At1g26170 ARM repeat superfamily protein, Arabidopsis thaliana

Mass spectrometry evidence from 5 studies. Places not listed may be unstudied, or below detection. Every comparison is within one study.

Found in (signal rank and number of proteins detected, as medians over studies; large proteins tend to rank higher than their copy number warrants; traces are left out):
whole plant: #2000 of 5600 (2 studies, 400 to 3700)
cell suspension culture: #2500 of 4800 (1 study)
seedling: #4100 of 6200 (2 studies, 4000 to 4200)

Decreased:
Arabidopsis thaliana Col-0 plants | carbon starvation vs control with carbon | 3.4-fold (n=4)